Title: scdA, Iron-sulfur cluster repair protein ScdA in Staphylococcus aureus

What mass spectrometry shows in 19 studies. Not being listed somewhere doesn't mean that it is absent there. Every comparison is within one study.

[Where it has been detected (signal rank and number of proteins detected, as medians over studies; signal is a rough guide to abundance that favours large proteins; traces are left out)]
- cultured cells — no. 420 of 1400 (15 studies, middle half 340 to 670)

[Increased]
- A549 cell infection environment vs TSB medium, in ciprofloxacin-resistant Staphylococcus aureus (strain NCTC 8325 background): 1.8-fold (n=3)
- A549 cell infection environment vs TSB medium, in ciprofloxacin-sensitive Staphylococcus aureus (strain NCTC 8325 background): 2-fold (n=3)
- monensin-resistant mutant 3 vs susceptible parent strain, in Staphylococcus aureus USA300 JE2 strains grown in Mueller-Hinton broth: 2-fold (n=2)
- 0.39 µM I16 vs DMSO, exponential phase, in Staphylococcus aureus NCTC 8325 cultures in exponential growth phase: 1.5-fold (n=3)
- 3.13 µM I16 vs DMSO, stationary phase, in Staphylococcus aureus NCTC 8325 cultures in stationary growth phase: 1.9-fold (n=3)
- 6 h vs 3 h of growth, in cells of Staphylococcus aureus USA300 LAC grown in TSB: 2.5-fold (n=4)
- 16 h vs 3 h of growth, in cells of Staphylococcus aureus USA300 LAC grown in TSB: 3.1-fold (n=4)
- 6 h vs 3 h of growth, in secreted proteins from Staphylococcus aureus USA300 LAC cultures grown in TSB: 1.9-fold (n=4)
- 16 h vs 3 h of growth, in secreted proteins from Staphylococcus aureus USA300 LAC cultures grown in TSB: 4.9-fold (n=4)
- TiO2 nanotube surface vs plain 3D-printed titanium surface, in Staphylococcus aureus NCTC 8325 bacteria adhered to 3D-printed Ti-6Al-4V ELI surfaces for 8 h: 1.6-fold (n=3)

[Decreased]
- crizotinib (0.5x MIC, 1 h) vs untreated, in S. aureus Newman cultured in TSB: 5.1-fold (n=3)
- crizotinib (0.5x MIC, 2 h) vs untreated, in S. aureus Newman cultured in TSB: 9.7-fold (n=3)
- vancomycin (8 µg/mL, 30 min) vs untreated, in cultures of vancomycin-intermediate Staphylococcus aureus strain JKD6008 grown in Mueller-Hinton medium: 1.7-fold (n=3)
- growth on bovine serum vs growth on BHI, in Staphylococcus aureus JE2 (MRSA) cultures grown on agar: 5.9-fold (n=5)
- growth in milk vs growth on BHI, in Staphylococcus aureus JE2 (MRSA) cultures grown on agar: 9.8-fold (n=5)

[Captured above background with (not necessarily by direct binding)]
- probe Cl-PM-P1 10 µM vs DMSO, in probe-labelled Staphylococcus aureus USA300 cells, avidin pull-down: 3.4-fold (n=4)
- iBynePOX probe pull-down vs DMSO control pull-down, in streptavidin pull-downs of desthiobiotin-clicked proteins from Staphylococcus aureus NCTC 8325 cells: 3.3-fold (n=3)